== str1 (Siderophore iron transporter 1) in Schizosaccharomyces pombe ==

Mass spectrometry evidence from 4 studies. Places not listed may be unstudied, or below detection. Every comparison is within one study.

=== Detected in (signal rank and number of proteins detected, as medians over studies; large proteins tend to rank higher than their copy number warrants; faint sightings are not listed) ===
- cultured cells — #1300 of 2400 (3 studies, 590 to 1500)

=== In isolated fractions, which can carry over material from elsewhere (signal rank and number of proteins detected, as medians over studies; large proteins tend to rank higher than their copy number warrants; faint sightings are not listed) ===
- cultured cells, culture medium — #770 of 2800 (1 study)

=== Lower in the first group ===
- thiamine (4 h, slp1 repression) vs 0 h [fission yeast p41-nmt1:slp1 cells grown in EMM]: 1.6x (n=4)
- thiamine (5 h, slp1 repression) vs 0 h [fission yeast p41-nmt1:slp1 cells grown in EMM]: 2.1x (n=4)
- thiamine (6 h, slp1 repression) vs 0 h [fission yeast p41-nmt1:slp1 cells grown in EMM]: 2.5x (n=4)
- phosphate starvation for 12 h vs phosphate-replete medium [culture medium of Schizosaccharomyces pombe cells grown in defined synthetic medium for 12 h]: 2.1x (n=3)